psmd14, 26S proteasome non-ATPase regulatory subunit 14, Xenopus tropicalis [F6ZSY4]

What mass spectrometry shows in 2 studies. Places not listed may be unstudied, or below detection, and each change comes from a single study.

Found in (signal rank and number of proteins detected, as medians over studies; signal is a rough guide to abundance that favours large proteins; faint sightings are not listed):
- embryo: no. 460 of 1900 (1 study)
- toe tip: no. 680 of 2300 (1 study)
- back skin: no. 740 of 2100 (1 study)
- toe tip with claw: no. 850 of 2100 (1 study)